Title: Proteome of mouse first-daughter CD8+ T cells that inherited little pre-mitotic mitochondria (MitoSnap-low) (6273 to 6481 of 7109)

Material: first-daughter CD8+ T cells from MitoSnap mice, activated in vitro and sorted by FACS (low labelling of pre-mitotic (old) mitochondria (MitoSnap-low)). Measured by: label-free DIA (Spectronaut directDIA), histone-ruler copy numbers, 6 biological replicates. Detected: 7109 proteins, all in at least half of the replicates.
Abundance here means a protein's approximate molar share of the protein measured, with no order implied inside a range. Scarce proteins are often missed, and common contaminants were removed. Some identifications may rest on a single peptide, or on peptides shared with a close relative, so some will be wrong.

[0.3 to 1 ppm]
Acyl-CoA-binding domain-containing protein 5 (Acbd5); Long-chain-fatty-acid--CoA ligase 6 (Acsl6); Acylphosphatase-2 (Acyp2); Disintegrin and metalloproteinase domain-containing protein 17 (Adam17); Angiogenic factor with G patch and FHA domains 1 (Aggf1); Transcription factor Gibbin (Ahdc1); 5-aminolevulinate synthase, non-specific, mitochondrial (Alas1); Alsin (Als2); AP-5 complex subunit beta-1 (Ap5b1); ADP-ribosylation factor 2 (Arf2); Armadillo-like helical domain-containing protein 3 (Armh3); Atrophin-1 (Atn1); Polyamine-transporting ATPase 13A3 (Atp13a3); ATP synthase subunit C lysine N-methyltransferase (Atpsckmt); Ubiquitin carboxyl-terminal hydrolase BAP1 (Bap1); B-cell CLL/lymphoma 9-like protein (Bcl9l).
Breakpoint cluster region protein (Bcr); BRD4-interacting chromatin-remodeling complex-associated protein (Bicra); Biogenesis of lysosome-related organelles complex 1 subunit 1 (Bloc1s1); Serine/threonine-protein kinase B-raf (Braf); ADP-ribosyl cyclase/cyclic ADP-ribose hydrolase 2 (Bst1); BTB/POZ domain-containing protein 1 (Btbd1); Calmodulin-regulated spectrin-associated protein 1 (Camsap1); Calmodulin-regulated spectrin-associated protein 2 (Camsap2); Coiled-coil domain-containing protein 71 (Ccdc71); Protein Daple (Ccdc88c); Coiled-coil domain-containing protein 92 (Ccdc92); Cyclin-C (Ccnc); CD81 antigen (Cd81); Hsp90 co-chaperone Cdc37-like 1 (Cdc37l1); Cell division cycle 7-related protein kinase (Cdc7); Centromere protein U (Cenpu).
Centrosomal protein of 135 kDa (Cep135); Centrosomal protein of 76 kDa (Cep76); Dual specificity protein kinase CLK2 (Clk2); Cytochrome c oxidase assembly factor 8 (Coa8); Collagen alpha-1(II) chain (Col2a1); Centrosomal P4.1-associated protein (Cpap); C-terminal-binding protein 2 (Ctbp2); Transcriptional repressor CTCFL (Ctcfl); Cysteine and histidine-rich protein 1 (Cyhr1); Cytohesin-3 (Cyth3); Putative pre-mRNA-splicing factor ATP-dependent RNA helicase DHX32 (Dhx32); Disks large homolog 2 (Dlg2); Extracellular matrix protein 1 (Ecm1); Eukaryotic elongation factor 2 kinase (Eef2k); Structure-specific endonuclease subunit EME1 (Eme1); Enkurin domain-containing protein 1 (Enkd1).
ETS translocation variant 3 (Etv3); Exonuclease 1 (Exo1); Constitutive coactivator of PPAR-gamma-like protein 2 (Fam120c); Protein FAM210B, mitochondrial (Fam210b); F-box DNA helicase 1 (Fbh1); F-box only protein 46 (Fbxo46); Fasciculation and elongation protein zeta-2 (Fez2); Four and a half LIM domains protein 2 (Fhl2); FLYWCH-type zinc finger-containing protein 1 (Flywch1); Forkhead box protein J3 (Foxj3); Ferric-chelate reductase 1 (FRRS1); Furin (Furin); Neutral alpha-glucosidase C (Ganc); N-acetyllactosaminide alpha-1,3-galactosyltransferase (Ggta1); N-acetylglucosamine-1-phosphotransferase subunits alpha/beta (Gnptab); Glycerol-3-phosphate acyltransferase 1, mitochondrial (Gpam).
Probable G-protein coupled receptor 132 (Gpr132); N-arachidonyl glycine receptor (Gpr18); GDNF-inducible zinc finger protein 1 (Gzf1); Polyamine deacetylase HDAC10 (Hdac10); E3 ubiquitin-protein ligase HERC2 (Herc2); Homogentisate 1,2-dioxygenase (Hgd); Adenosine 5'-monophosphoramidase HINT3 (Hint3); Interferon-activable protein 203 (Ifi203); Intraflagellar transport protein 20 homolog (Ift20); Insulin-like growth factor-binding protein 6 (Igfbp6); Inhibitor of nuclear factor kappa-B kinase subunit epsilon (Ikbke); Inositol polyphosphate-4-phosphatase type I A (Inpp4a); Inositol hexakisphosphate kinase 1 (Ip6k1); Integrin alpha-5 (Itga5); Integrin beta-5 (Itgb5); Integral membrane protein 2C (Itm2c).
Tyrosine-protein kinase JAK2 (Jak2); Probable JmjC domain-containing histone demethylation protein 2C (Jmjd1c); Transcription factor Jun (Jun); Kelch repeat and BTB domain-containing protein 12 (Kbtbd12); Lysine-specific demethylase 5B (Kdm5b); Kinesin-associated protein 3 (Kifap3); Histone-lysine N-methyltransferase 2D (Kmt2d); KICSTOR complex protein kaptin (Kptn); Leptin receptor gene-related protein (Leprot); Galectin-8 (Lgals8); Serine/threonine-protein kinase LMTK2 (Lmtk2); Acyl-CoA:lysophosphatidylglycerol acyltransferase 1 (Lpgat1); Mitogen-activated protein kinase kinase kinase 4 (Map3k4); Histidine protein methyltransferase 1 homolog (Mettl18); Misshapen-like kinase 1 (Mink1); Protein AF-10 (Mllt10).
Metallophosphoesterase 1 (Mppe1); Myosin phosphatase Rho-interacting protein (Mprip); Protein MTSS 1 (Mtss1); Mitochondrial ubiquitin ligase activator of NFKB 1 (Mul1); Unconventional myosin-XIX (Myo19); NEDD4-binding protein 2-like 2 (N4bp2l2); Protein NATD1 (Natd1); Neural cell adhesion molecule 1 (Ncam1); NCK-interacting protein with SH3 domain (Nckipsd); Nuclear receptor coactivator 6 (Ncoa6); Arginine-hydroxylase NDUFAF5, mitochondrial (Ndufaf5); Serine/threonine-protein kinase Nek1 (Nek1); Nuclear factor of activated T-cells 5 (Nfat5); Nuclear factor of activated T-cells, cytoplasmic 3 (Nfatc3); N-glycosylase/DNA lyase (Ogg1); Calcium release-activated calcium channel protein 1 (Orai1).
Oxysterol-binding protein 2 (Osbp2); Beta-parvin (Parvb); Platelet endothelial cell adhesion molecule (Pecam1); Period circadian protein homolog 1 (Per1); Protein PET100 homolog, mitochondrial (Pet100); Phosphoglycerate kinase 2 (Pgk2); PHD finger protein 12 (Phf12); PHD finger protein 21A (Phf21a); GPI alpha-1,2-mannosyltransferase 3 (Pigb); GPI alpha-1,4-mannosyltransferase I, catalytic subunit (Pigm); GPI alpha-1,4-mannosyltransferase I, stabilizing subunit (Pigx); Phosphoinositide 3-kinase adapter protein 1 (Pik3ap1); Phosphatidylinositol 4,5-bisphosphate 3-kinase catalytic subunit alpha isoform (Pik3ca); Phosphatidylinositol 4-phosphate 5-kinase type-1 gamma (Pip5k1c); PRELI domain-containing protein 1, mitochondrial (Prelid1); cAMP-dependent protein kinase catalytic subunit PRKX (Prkx).
Proline and serine-rich protein 1 (Proser1); Proline-rich protein 12 (Prr12); Peroxiredoxin-like 2C (Prxl2c); Protein preY, mitochondrial (Pyurf); UPF0489 protein C5orf22 homolog (Q8BGC1); Ras-related protein Rab-4A (Rab4a); Ras-specific guanine nucleotide-releasing factor RalGPS2 (Ralgps2); Ras GTPase-activating protein 4 (Rasa4); RasGAP-activating-like protein 1 (Rasal1); RB1-inducible coiled-coil protein 1 (Rb1cc1); Retinoblastoma-like protein 2 (Rbl2); Retinol dehydrogenase 7 (Rdh7); RAB6A-GEF complex partner protein 2 (Rgp1); RAD50-interacting protein 1 (Rint1); Ribosomal protein S6 kinase alpha-5 (Rps6ka5); RNA pseudouridylate synthase domain-containing protein 1 (Rpusd1).
Sacsin (Sacs); Protein Smaug homolog 2 (Samd4b); Syntenin-2 (Sdcbp2); Succinate dehydrogenase assembly factor 1, mitochondrial (Sdhaf1); Semaphorin-4B (Sema4b); Secretion-regulating guanine nucleotide exchange factor (Sergef); Histone-lysine N-methyltransferase SETD1B (Setd1b); Sialate O-acetylesterase (Siae); NAD-dependent protein lipoamidase sirtuin-4, mitochondrial (Sirt4); Natural resistance-associated macrophage protein 2 (Slc11a2); Zinc transporter ZIP10 (Slc39a10); Zinc transporter ZIP11 (Slc39a11); Sodium/hydrogen exchanger 8 (Slc9a8); Small integral membrane protein 13 (Smim13); Protein-lysine N-methyltransferase SMYD4 (Smyd4); Sorting nexin-25 (Snx25).
Spatacsin (Spg11); Protein SREK1IP1 (Srek1ip1); Serine/threonine-protein kinase 11-interacting protein (Stk11ip); Formylglycine-generating enzyme (Sumf1); Transcription initiation factor TFIID subunit 13 (Taf13); Transcription initiation factor TFIID subunit 4B (Taf4b); Threonine--tRNA ligase 2, cytoplasmic (Tars3); Protein TASOR 2 (Tasor2); TBC1 domain family member 8B (Tbc1d8b); Transcription factor 12 (Tcf12); Transcription factor E2-alpha (Tcf3); Telomerase reverse transcriptase (Tert); Transcription factor EB (Tfeb); Transforming growth factor-beta receptor-associated protein 1 (Tgfbrap1); Thrombospondin type-1 domain-containing protein 7A (Thsd7a); Transmembrane protein 131 (Tmem131).
Transmembrane protein 135 (Tmem135); Transmembrane protein 179B (Tmem179b); Transmembrane protein 237 (Tmem237); Transmembrane protein 39B (Tmem39b); Tumor necrosis factor ligand superfamily member 11 (Tnfsf11); E3 ubiquitin-protein ligase TRAF7 (Traf7); E3 ubiquitin-protein ligase TRIM65 (Trim65); Hamartin (Tsc1); Tumor suppressor candidate 2 (Tusc2); Twinkle mtDNA helicase (Twnk); Tyrosine-protein kinase TXK (Txk); Thioredoxin reductase 3 (Txnrd3); Splicing factor U2AF 26 kDa subunit (U2af1l4); Ubiquitin-ribosomal protein eL40 fusion protein (Uba52); Dicarboxylate carrier UCP2 (Ucp2); Ubiquitin carboxyl-terminal hydrolase 37 (Usp37).
Vomeronasal type-2 receptor 116 (Vmn2r116); Vacuolar protein sorting-associated protein 8 homolog (Vps8); V-type immunoglobulin domain-containing suppressor of T-cell activation (Vsir); WD repeat-containing protein 13 (Wdr13); YY1-associated factor 2 (Yaf2); Ubiquitin thioesterase OTU1 (Yod1); Zinc finger and BTB domain-containing protein 45 (Zbtb45); AN1-type zinc finger protein 3 (Zfand3); E3 ubiquitin-protein ligase ZFP91 (Zfp91); Zinc finger protein ZFPM1 (Zfpm1); Zinc finger protein 354C (Znf354c); E3 SUMO-protein ligase ZNF451 (Znf451); Zinc finger protein 48 (Znf48); Zinc finger protein 574 (Znf574); Zinc finger protein 609 (Znf609); Zinc finger protein 687 (Znf687).
Zinc finger SWIM domain-containing protein 8 (Zswim8).